**LOC100272828, Nucleic acid-binding OB-fold-like protein in Zea mays**

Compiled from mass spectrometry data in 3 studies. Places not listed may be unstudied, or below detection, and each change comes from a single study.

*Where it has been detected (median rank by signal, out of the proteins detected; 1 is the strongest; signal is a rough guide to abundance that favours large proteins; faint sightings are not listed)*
- leaf [no. 990 of 1600 (2 studies, 900 to 1100)]

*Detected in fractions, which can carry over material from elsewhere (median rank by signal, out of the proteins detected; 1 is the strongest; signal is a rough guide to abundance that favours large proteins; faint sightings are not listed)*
- root, soluble fraction [no. 290 of 1100 (1 study)]

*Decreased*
- PEG osmotic stress vs control in sensitive line, in leaves of popcorn maize seedlings of the osmotic-sensitive inbred line 1877-3: 1.5-fold (n=3)